3-O-Methylquercetin

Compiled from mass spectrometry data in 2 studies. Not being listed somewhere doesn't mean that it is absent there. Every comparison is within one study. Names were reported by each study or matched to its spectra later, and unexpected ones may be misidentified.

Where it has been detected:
plant tissue (Albizia julibrissin) [1 study]
honey (Apis mellifera) [1 study]
plant tissue (Astragalus membranaceus) [1 study]
several tissues (Callistemon rigidus) [1 study]
plant tissue (Cercis glabra) [1 study]
plant tissue (Cheniella glauca) [1 study]
plant tissue (Clematis chinensis) [1 study]
plant tissue (Cyperus rotundus) [1 study]
plant tissue (Dioscorea bulbifera) [1 study]
plant tissue (Oenanthe javanica) [1 study]
plant tissue (Opuntia dillenii) [1 study]
plant tissue (Persicaria chinensis) [1 study]
several tissues (Pterocarpus macrocarpus) [1 study]
plant tissue (Quercus aliena) [1 study]
plant tissue (Rosa multiflora) [1 study]
plant tissue (Tamarindus indica) [1 study]